**Polyribonucleotide 5'-hydroxyl-kinase Clp1 (CLP1) in Sus scrofa**

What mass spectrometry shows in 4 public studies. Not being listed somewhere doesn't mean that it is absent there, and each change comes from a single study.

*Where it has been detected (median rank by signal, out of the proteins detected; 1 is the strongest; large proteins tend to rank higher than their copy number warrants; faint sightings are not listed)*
cecum  rank 2300 of 3500 (1 study)
pancreas  rank 3300 of 6500 (2 studies, 2800 to 3700)
pancreatic ductal organoids  rank 3800 of 8300 (1 study)